CTHRC1, Collagen triple helix repeat containing 1, Equus caballus

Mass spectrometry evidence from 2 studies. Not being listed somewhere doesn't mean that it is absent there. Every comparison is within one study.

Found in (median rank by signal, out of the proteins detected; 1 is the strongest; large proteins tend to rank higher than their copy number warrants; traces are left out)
myofibroblasts — no. 1100 of 3200 (1 study)
common digital extensor tendon — no. 1600 of 3800 (1 study)

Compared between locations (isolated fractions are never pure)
superficial digital flexor tendon vs common digital extensor tendon [Equus caballus]: 8.3-fold lower (n=19)